## Streptomyces albus SSHG_04370, Nucleotide-binding protein

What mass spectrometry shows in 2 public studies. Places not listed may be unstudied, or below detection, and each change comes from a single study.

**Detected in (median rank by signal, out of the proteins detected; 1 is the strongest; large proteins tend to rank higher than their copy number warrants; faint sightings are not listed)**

* cultured cells — #500 of 1800 (2 studies, 390 to 600)

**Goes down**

* Streptomyces albus cultures grown in test tubes for 1 day; 1 copy of CYP119 vs control strain without CYP119: quantified only in No CYP119 (n=6)
* Streptomyces albus cultures grown in test tubes for 1 day; 3 copies of CYP119 vs control strain without CYP119: quantified only in No CYP119 (n=6)